TM9SF3 (Transmembrane 9 superfamily member 3) in Homo sapiens (entries 1 to 243 of 974)

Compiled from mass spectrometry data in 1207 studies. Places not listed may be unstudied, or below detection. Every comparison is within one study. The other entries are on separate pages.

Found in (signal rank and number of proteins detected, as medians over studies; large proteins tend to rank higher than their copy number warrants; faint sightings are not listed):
• NCI-H660 cells  rank 260 of 9500 (1 study)
• intestinal organoid monolayers (Homo sapiens with microbial community)  rank 320 of 6300 (1 study)
• bone marrow plasma cells  rank 380 of 4900 (2 studies, 360 to 390)
• pancreatic tumor epithelium  rank 310 of 3200 (1 study)
• prostate cancer organoids  rank 480 of 7100 (1 study)
• NUGC-4 cells  rank 280 of 2300 (1 study)
• bladder cancer cell lines  rank 420 of 4900 (1 study)
• patient-derived tumoroids  rank 500 of 6600 (1 study)
• head and neck squamous cell carcinoma tumor  rank 610 of 9200 (1 study)
• 3D bone model  rank 370 of 3300 (1 study)
• enteroids  rank 510 of 6300 (1 study)
• feces  rank 160 of 610 (1 study)
• lung fibroblasts on scaffold  rank 130 of 390 (1 study)
• low-grade serous ovarian cancer cells  rank 400 of 3400 (1 study)
• valve interstitial cells  rank 600 of 7600 (1 study)
• induced hepatocytes  rank 540 of 5900 (1 study)
• cholangiocytes  rank 620 of 7500 (1 study)
• OVSAHO cells  rank 530 of 5000 (1 study)
• jejunal enteroids  rank 620 of 6700 (1 study)
• intestinal epithelial cell monolayers  rank 560 of 5500 (1 study)
• MFM223 and MDA-MB-231 cells  rank 630 of 6900 (1 study)
• placenta barrier model  rank 640 of 7000 (1 study)
• OV231 cells  rank 650 of 7200 (1 study)
• hepatic stellate cells  rank 620 of 6400 (1 study)
• pluripotent stem cells  rank 600 of 5600 (1 study)
• H441 cells  rank 720 of 7600 (3 studies, 450 to 1100)
• liver sinusoidal endothelial cells  rank 720 of 6800 (1 study)
• CaOV3 cells  rank 620 of 5000 (1 study)
• NIH:OVCAR-3 cells  rank 620 of 4900 (1 study)
• cultured cancer cells  rank 800 of 8300 (1 study)
• BJ fibroblasts  rank 440 of 2500 (1 study)
• LX-2 cells  rank 760 of 7300 (2 studies, 570 to 950)
• proximal tubular epithelial cells  rank 710 of 6400 (1 study)
• bile duct  rank 610 of 4600 (1 study)
• MKN45 cells  rank 460 of 2400 (1 study)
• jejunal enterocytes  rank 730 of 6200 (1 study)
• bile  rank 420 of 2000 (2 studies, 200 to 650)
• JHOC-5 cells  rank 780 of 6900 (2 studies, 460 to 1100)
• blood outgrowth endothelial cells  rank 870 of 8300 (1 study)
• monocyte-derived mature dendritic cells (Homo sapiens with Human alphaherpesvirus 2)  rank 600 of 3900 (1 study)
• astrocytes (Homo sapiens with Human immunodeficiency virus 1 with Severe acute respiratory syndrome coronavirus 2)  rank 720 of 5600 (1 study)
• TT cells  rank 890 of 8100 (1 study)
• astrocytes (Homo sapiens with Severe acute respiratory syndrome coronavirus 2)  rank 750 of 5600 (1 study)
• BT40 cells  rank 690 of 4600 (1 study)
• articular chondrocytes  rank 870 of 7200 (1 study)
• Calu-3 cells  rank 880 of 7400 (2 studies, 720 to 1000)
• PEO1 cells  rank 820 of 6300 (1 study)
• ES-2 cells  rank 730 of 4800 (1 study)
• liver endothelial cells  rank 960 of 8400 (1 study)
• gastric cancer cell lines  rank 910 of 7500 (1 study)
• hepatic progenitor cells  rank 620 of 3400 (1 study)
• jejunal mucosa  rank 860 of 6400 (1 study)
• hESC-derived organoids  rank 910 of 7200 (1 study)
• OE19 cells  rank 620 of 3200 (1 study)
• AGS cells  rank 790 of 5300 (3 studies, 600 to 1000)
• HEK293A cells  rank 730 of 4400 (1 study)
• SGBS preadipocytes  rank 570 of 2600 (1 study)
• brain endothelial cells  rank 1000 of 8500 (1 study)
• hTERT RPE-1 cells  rank 940 of 7100 (3 studies, 840 to 1400)
• iPSC-derived cardioids  rank 760 of 4600 (1 study)
• A549-ACE2 cells (Homo sapiens with Severe acute respiratory syndrome-related coronavirus)  rank 860 of 5700 (1 study)
• kidney endothelial cells  rank 1100 of 8500 (1 study)
• cardiac endothelial cells  rank 1000 of 8400 (1 study)
• adipose-derived stem cells  rank 640 of 3100 (1 study)
• pancreatic β-like cell spheroids  rank 570 of 2400 (1 study)
• H4 cells  rank 840 of 5100 (1 study)
• Calu-3 cells (Homo sapiens with Severe acute respiratory syndrome coronavirus 2)  rank 1000 of 7400 (4 studies, 690 to 1500)
• N/TERT-1 keratinocytes  rank 970 of 6900 (1 study)
• OE33 cells  rank 800 of 4600 (2 studies, 510 to 1100)
• LS1034 cells  rank 1000 of 7900 (1 study)
• Huh7 cells (Homo sapiens with SARS coronavirus)  rank 960 of 6500 (1 study)
• lung endothelial cells  rank 1100 of 8500 (1 study)
• Mast97 cells  rank 1100 of 8700 (1 study)
• aortic smooth muscle cells  rank 880 of 5300 (1 study)
• MelJuSo cells  rank 860 of 5000 (2 studies, 680 to 1000)
• 1BR3-hTERT cells  rank 1000 of 7400 (1 study)
• dermal fibroblasts  rank 920 of 5700 (9 studies, middle half 660 to 1200)
• ACH-3P cells  rank 620 of 2600 (1 study)
• hepatocyte-like cells  rank 700 of 3300 (1 study)
• pancreatic duct-like organoids  rank 880 of 5200 (2 studies, 590 to 1200)
• Merkel cell carcinoma xenograft tumor (Homo sapiens with Mus musculus)  rank 1300 of 11000 (1 study)
• granulosa cells  rank 780 of 4000 (4 studies, 640 to 970)
• IGROV1 cells  rank 900 of 5200 (1 study)
• PSN1 cells  rank 1200 of 8900 (1 study)
• HPNE cells  rank 880 of 4900 (1 study)
• fibroblasts (Homo sapiens with Human betaherpesvirus 5)  rank 1000 of 6900 (1 study)
• HFF-1 cells (Homo sapiens with Human betaherpesvirus 5)  rank 900 of 5100 (1 study)
• NCI-H23 cells  rank 930 of 5400 (2 studies, 790 to 1100)
• iPSC-derived midbrain progenitor cells  rank 1000 of 6700 (1 study)
• VCaP cells  rank 1000 of 6300 (2 studies, 600 to 1400)
• A549-hACE2 cells  rank 1100 of 6700 (1 study)
• iPSC-derived endothelial cells  rank 1100 of 6700 (1 study)
• SW1463 cells  rank 1200 of 8600 (1 study)
• bronchial epithelial cells  rank 880 of 4600 (2 studies, 760 to 1000)
• HT-1080 cells  rank 920 of 5000 (5 studies, 730 to 1900)
• LNCaP AI cells  rank 1100 of 6700 (1 study)
• limbal epithelial stem cells  rank 830 of 4100 (1 study)
• blood  rank 760 of 3400 (1 study)
• KM12C cells  rank 1100 of 6800 (1 study)
• ovarian tumor  rank 1100 of 7300 (3 studies, 1000 to 2100)
• osteoblasts  rank 1100 of 7100 (1 study)
• MAST109 cells  rank 1200 of 8700 (1 study)
• Huh7 cells (Homo sapiens with MERS coronavirus)  rank 1100 of 6900 (1 study)
• RMG-1 cells  rank 670 of 2500 (1 study)
• Flp-In T-REx 293 cells  rank 1200 of 8300 (1 study)
• A549-hACE2 cells (Homo sapiens with Severe acute respiratory syndrome coronavirus 2)  rank 1100 of 6700 (1 study)
• HFFF2 cells (Homo sapiens with Human betaherpesvirus 5)  rank 1100 of 6800 (1 study)
• thoracic aorta  rank 1100 of 6800 (1 study)
• CD4+ T cells  rank 1200 of 7700 (2 studies, 700 to 1700)
• KM12 cells  rank 1000 of 5500 (2 studies, 860 to 1100)
• RD cells  rank 1200 of 7700 (2 studies, 800 to 1600)
• lung adenocarcinoma cells  rank 1100 of 7100 (2 studies, 870 to 1400)
• neuroblastoma cells  rank 840 of 3800 (1 study)
• HL-60 cells  rank 1000 of 5400 (5 studies, 740 to 2300)
• differentiated neural progenitor cells  rank 1100 of 5900 (1 study)
• Huh7 cells  rank 1200 of 7000 (12 studies, middle half 960 to 1400)
• AML blasts  rank 1000 of 5800 (2 studies, 790 to 1300)
• Tig120 fibroblasts  rank 820 of 3500 (1 study)
• A673 cells  rank 1100 of 5900 (2 studies, 880 to 1300)
• neural stem cells  rank 1300 of 8400 (2 studies, 940 to 1600)
• KM12SM cells  rank 1100 of 6700 (1 study)
• colon goblet cells  rank 1200 of 6800 (1 study)
• mature monocyte-derived dendritic cells (Homo sapiens with human herpesvirus 1)  rank 870 of 3800 (1 study)
• LNCaP cells  rank 1100 of 6000 (7 studies, 600 to 1600)
• triple-negative breast cancer cells  rank 680 of 2300 (1 study)
• SU.86.86 cells  rank 1300 of 7900 (1 study)
• OVCAR-3 cells  rank 1200 of 7300 (3 studies, 650 to 1400)
• iPSC-derived retinal pigment epithelium  rank 1200 of 7600 (1 study)
• amniotic fluid cells  rank 740 of 2700 (1 study)
• OPM-2 cells  rank 1300 of 8100 (1 study)
• kidney tubular epithelial cells  rank 1400 of 9200 (1 study)
• mature monocyte-derived dendritic cells (Homo sapiens with human herpesvirus 2)  rank 890 of 3800 (1 study)
• HT-29 cells  rank 1200 of 7100 (6 studies, 440 to 2600)
• prostate cancer cells  rank 1300 of 8400 (2 studies, 880 to 1800)
• CD8+ CAR-T cells  rank 1200 of 6400 (1 study)
• bronchial epithelial cells (Homo sapiens with Severe acute respiratory syndrome-related coronavirus)  rank 1100 of 5400 (1 study)
• HSMM-C3 cells  rank 930 of 4100 (1 study)
• bronchial epithelial cells (Homo sapiens with Severe acute respiratory syndrome coronavirus 2)  rank 1100 of 5400 (1 study)
• endothelial colony forming cells  rank 1300 of 8300 (1 study)
• SEM cells  rank 1300 of 8100 (1 study)
• tumor pericytes  rank 1100 of 5600 (1 study)
• placental villi  rank 840 of 3200 (1 study)
• colorectal adenoma  rank 1100 of 5200 (2 studies, 910 to 1200)
• HepG2 cells  rank 1200 of 6700 (17 studies, middle half 990 to 1600)
• RPE1 cells  rank 1000 of 4600 (3 studies, 600 to 1700)
• aortic endothelial cells  rank 1200 of 6100 (2 studies, 1000 to 1300)
• organotypic epidermis  rank 1200 of 6700 (1 study)
• differentiated neurons  rank 850 of 3200 (1 study)
• neuroepithelial stem cells  rank 860 of 3200 (1 study)
• Huh7 cells (Homo sapiens with Severe acute respiratory syndrome coronavirus 2)  rank 1300 of 7600 (1 study)
• ARPE-19 cells  rank 1200 of 6600 (2 studies)
• cancer-associated fibroblasts  rank 1200 of 6700 (2 studies, 1200 to 1300)
• A375 cells  rank 1100 of 5600 (14 studies, middle half 1000 to 1600)
• neural progenitor cells  rank 1200 of 6500 (4 studies, 1200 to 2200)
• EBC-1 cells  rank 1100 of 5000 (2 studies, 850 to 1300)
• pancreatic cancer cells  rank 1200 of 6300 (3 studies, 1100 to 2600)
• LS180 cells  rank 1600 of 11000 (1 study)
• glioma stem cells  rank 1300 of 7000 (3 studies, 590 to 2800)
• T47D cells  rank 1000 of 4300 (8 studies, middle half 900 to 1400)
• pelvis  rank 1100 of 5400 (1 study)
• metastatic pancreatic ductal adenocarcinoma tumor  rank 1300 of 7000 (1 study)
• colorectal tumor  rank 970 of 4000 (5 studies, 520 to 1800)
• KCNR cells  rank 1400 of 8700 (1 study)
• lentoid bodies  rank 1400 of 8700 (1 study)
• CD4+ CAR-T cells  rank 1100 of 5100 (1 study)
• NBL-S cells  rank 970 of 3900 (1 study)
• SCC-25 cells  rank 890 of 3300 (1 study)
• PeTa cells  rank 940 of 3700 (1 study)
• NCI-H292 cells  rank 700 of 2000 (1 study)
• NUGC cells  rank 740 of 2200 (1 study)
• SW480 cells  rank 1300 of 6900 (7 studies, 1000 to 4100)
• U251 cells  rank 1200 of 5400 (3 studies, 1000 to 1500)
• midbrain organoids  rank 1200 of 6300 (1 study)
• NCI-H1650 cells  rank 910 of 3300 (1 study)
• cortical organoids  rank 1100 of 4900 (4 studies, 560 to 2100)
• iPSC-derived dopaminergic neurons  rank 1500 of 8800 (1 study)
• kidney organoids  rank 1000 of 4200 (1 study)
• A549 cells  rank 1300 of 6300 (27 studies, middle half 950 to 1500)
• mesenchymal stem cells  rank 1100 of 4800 (4 studies, 600 to 2600)
• mature monocyte-derived dendritic cells  rank 980 of 3800 (1 study)
• bone marrow mesenchymal stromal cells  rank 1100 of 4800 (2 studies, 860 to 1300)
• HMC3 cells  rank 1400 of 8100 (2 studies, 690 to 2200)
• cardiac microtissue  rank 920 of 3300 (1 study)
• liver metastasis  rank 1300 of 7000 (1 study)
• iPSC-derived cardiac cells  rank 1300 of 6800 (1 study)
• A431 cells  rank 1300 of 6200 (4 studies, 860 to 1600)
• HUVEC  rank 1300 of 6300 (6 studies, 890 to 1400)
• chorionic villi  rank 620 of 1500 (1 study)
• A549 cells (Homo sapiens with Influenza A virus)  rank 1400 of 7100 (4 studies, 1300 to 1700)
• A549 cells (Homo sapiens with Human adenovirus C serotype 5)  rank 1200 of 5600 (1 study)
• monocyte-derived mature dendritic cells (Homo sapiens with Human alphaherpesvirus 1)  rank 1000 of 3900 (1 study)
• IMR-90 cells  rank 1400 of 7500 (1 study)
• induced neurons  rank 1300 of 6400 (5 studies, 690 to 2700)
• telencephalic organoids  rank 1300 of 5900 (1 study)
• pancreatic tumor  rank 1200 of 5100 (4 studies, 900 to 1400)
• monocyte-derived macrophages  rank 1200 of 5000 (8 studies, middle half 1000 to 1300)
• honeycomb cyst airway  rank 970 of 3500 (1 study)
• pericytes  rank 1300 of 6500 (1 study)
• DKFZ-BT66 cells  rank 1200 of 5700 (1 study)
• retinal pigment epithelium  rank 1400 of 7100 (1 study)
• ovarian clear cell carcinoma cells  rank 1300 of 6100 (1 study)
• MRC-5 cells (Homo sapiens with Simian adenovirus Y25 with Severe acute respiratory syndrome coronavirus 2)  rank 1300 of 5900 (1 study)
• induced pluripotent stem cells  rank 1400 of 7300 (18 studies, middle half 900 to 1700)
• Panc-1 cells  rank 1300 of 5900 (7 studies, 880 to 2300)
• monocyte-derived mature dendritic cells  rank 1000 of 3900 (1 study)
• HAP1 cells  rank 1400 of 7000 (12 studies, middle half 1200 to 2600)
• AMO-1 cells  rank 1200 of 5300 (1 study)
• small airway  rank 850 of 2600 (1 study)
• lung tumor  rank 1100 of 4700 (5 studies, 800 to 2300)
• stem cell-derived cerebral organoids  rank 1200 of 5600 (1 study)
• iPSC-derived astrocytes  rank 1400 of 6800 (4 studies, 1300 to 3700)
• HFFF2 cells  rank 1400 of 6700 (1 study)
• SK-N-BE(2) cells  rank 1300 of 6600 (2 studies, 1300 to 1400)
• RH36 cells  rank 1100 of 4300 (1 study)
• naive pluripotent stem cells  rank 1100 of 4300 (1 study)
• bone marrow mesenchymal progenitor cells  rank 980 of 3500 (1 study)
• KURAMOCHI cells  rank 1200 of 5100 (1 study)
• urothelial tumor cells  rank 1000 of 3700 (1 study)
• CHLA-266 cells  rank 880 of 2700 (1 study)
• olfactory neuroepithelial cells  rank 910 of 2900 (1 study)
• A549 cells (Homo sapiens with Simian adenovirus Y25 with Severe acute respiratory syndrome coronavirus 2)  rank 1300 of 6400 (1 study)
• monocytes (Homo sapiens with Zika virus)  rank 900 of 2800 (1 study)
• OVCAR-8 cells  rank 1300 of 6000 (3 studies, 960 to 1600)
• SK-MEL-2 cells  rank 1400 of 6600 (1 study)
• MRC-5 cells  rank 1300 of 5900 (1 study)
• N/TERT keratinocytes  rank 1200 of 4700 (1 study)
• SUM159PT cells  rank 1300 of 5600 (5 studies, 490 to 1500)
• GSC456 glioblastoma stem cells  rank 1400 of 7000 (1 study)
• HMy2.C1R cells  rank 1500 of 7700 (1 study)
• Caco-2 cells  rank 1200 of 4900 (6 studies, 510 to 2700)
• astrocytes  rank 1100 of 4000 (3 studies, 720 to 1100)
• neurons  rank 1300 of 5800 (1 study)
• double-positive cells  rank 1300 of 5800 (1 study)
• PL45 cells  rank 850 of 2500 (1 study)
• esophagus  rank 1200 of 4600 (4 studies, 470 to 2300)
• peripheral blood leukocytes  rank 1100 of 4100 (1 study)
• macrophages  rank 1000 of 3600 (2 studies, 550 to 1500)
• Caco-2 cells (Homo sapiens with Severe acute respiratory syndrome coronavirus 2)  rank 1200 of 5100 (4 studies, 860 to 2700)
• A-498 cells  rank 1300 of 5300 (2 studies, 1200 to 1300)
• A549-ACE2 cells  rank 1300 of 5700 (3 studies, 1000 to 1400)
• HepAD38 cells  rank 1200 of 4400 (1 study)
• COR-L24 cells  rank 1600 of 8500 (1 study)
• fibroblasts (Homo sapiens with human cytomegalovirus)  rank 1400 of 6600 (1 study)